# hlgA Gamma-hemolysin component A in Staphylococcus aureus

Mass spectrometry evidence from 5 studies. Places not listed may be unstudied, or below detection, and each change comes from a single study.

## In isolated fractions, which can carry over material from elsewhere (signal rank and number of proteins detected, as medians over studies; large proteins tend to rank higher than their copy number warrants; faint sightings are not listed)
• cultured cells, culture medium [rank 76 of 500 (2 studies, 53 to 100)]

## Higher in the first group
• crizotinib (0.5x MIC, 1 h) vs untreated — S. aureus Newman cultured in TSB — 2.4× (n=3)
• 16 h vs 3 h of growth — cells of Staphylococcus aureus USA300 LAC grown in TSB — quantified only in 16 h (n=4)
• 6 h vs 3 h of growth — secreted proteins from Staphylococcus aureus USA300 LAC cultures grown in TSB — 12× (n=4)
• 16 h vs 3 h of growth — secreted proteins from Staphylococcus aureus USA300 LAC cultures grown in TSB — 4.9× (n=4)
• growth in milk vs growth on BHI — Staphylococcus aureus JE2 (MRSA) cultures grown on agar — 1.9× (n=5)
• growth in milk vs growth on bovine serum — Staphylococcus aureus JE2 (MRSA) cultures grown on agar — 2× (n=5)

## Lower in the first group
• xdrA mutant vs wild type, mid-exponential phase (5 h) — secreted proteins (TCA-precipitated culture supernatant) of Staphylococcus aureus USA300 LAC grown in TSB for 5 h — 2.4× (n=3)
• xdrA mutant vs wild type, stationary phase (15 h) — secreted proteins (TCA-precipitated culture supernatant) of Staphylococcus aureus USA300 LAC grown in TSB for 15 h — 1.8× (n=3)
• SS1045B (0.5 uM, 18 h) vs DMSO vehicle — culture supernatant (secretome) of methicillin-resistant Staphylococcus aureus MRSA-1369 grown in chemically defined medium — 2× (n=3)